XP_020943143.1 – exportin-1 isoform X1, Sus scrofa

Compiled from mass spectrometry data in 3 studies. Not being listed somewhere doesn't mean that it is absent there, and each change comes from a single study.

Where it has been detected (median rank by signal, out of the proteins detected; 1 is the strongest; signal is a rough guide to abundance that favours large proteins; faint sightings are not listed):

  muscle satellite cells: no. 510 of 2700 (1 study)
  heart: no. 640 of 1700 (1 study)
  skeletal muscle: no. 710 of 1800 (2 studies, 700 to 720)
  skeletal muscle (thigh): no. 720 of 1700 (1 study)
  skeletal muscle (upper arm): no. 820 of 1600 (1 study)